== Gnrh1 – Progonadoliberin-1 in Mus musculus [P13562] ==

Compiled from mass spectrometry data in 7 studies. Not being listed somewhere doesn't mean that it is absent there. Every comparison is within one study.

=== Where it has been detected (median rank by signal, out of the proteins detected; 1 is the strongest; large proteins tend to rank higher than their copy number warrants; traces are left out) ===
- GT1-7 cells: rank 560 of 3700 (1 study)
- full-grown oocytes: rank 1100 of 3200 (2 studies, 1000 to 1100)
- hypothalamus: rank 3300 of 6700 (4 studies, 2400 to 4500)

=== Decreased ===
- blastocysts from C57BL/6J female x PWK/PhJ male mice, cultured in vitro from 8-cell embryos vs full-grown oocytes of C57BL/6J female mice | blastocyst vs full-grown oocyte | quantified only in Full-grown oocyte (n=2)